# A0A3Q1MSF6 – Ig-like domain-containing protein in Bos taurus

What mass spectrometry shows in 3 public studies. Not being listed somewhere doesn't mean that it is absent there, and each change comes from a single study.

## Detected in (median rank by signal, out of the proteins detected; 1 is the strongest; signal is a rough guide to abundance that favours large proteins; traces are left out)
• yogurt (microbial community with Bos taurus): rank 340 of 580 (1 study)

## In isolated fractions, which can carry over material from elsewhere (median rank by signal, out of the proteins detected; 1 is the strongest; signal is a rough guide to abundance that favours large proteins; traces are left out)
• uterine fluid, extracellular vesicles: rank 53 of 2100 (1 study)
• heart, mitochondria: rank 710 of 3500 (1 study)